# PELP1 Proline, glutamate and leucine rich protein 1, Sus scrofa

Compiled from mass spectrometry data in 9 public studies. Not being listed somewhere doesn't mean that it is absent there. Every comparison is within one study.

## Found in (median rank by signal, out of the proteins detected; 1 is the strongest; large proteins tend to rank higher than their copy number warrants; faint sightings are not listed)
* granulosa cells [rank 630 of 3100 (1 study)]
* oocytes [rank 1100 of 1700 (1 study)]
* pancreatic ductal organoids [rank 2600 of 8300 (1 study)]
* endometrium [rank 2200 of 5100 (1 study)]
* lung [rank 3200 of 6100 (1 study)]
* pancreas [rank 3400 of 6500 (2 studies, 3000 to 3800)]
* liver [rank 3800 of 5600 (1 study)]

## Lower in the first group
* 6 months vs 0 months old, large-body Lijiang pigs, in longissimus dorsi muscle of large-body Lijiang pigs: 3.9x (n=3)
* 6 months vs 0 months old, small-body Lijiang pigs, in longissimus dorsi muscle of small-body Lijiang pigs: 3x (n=3)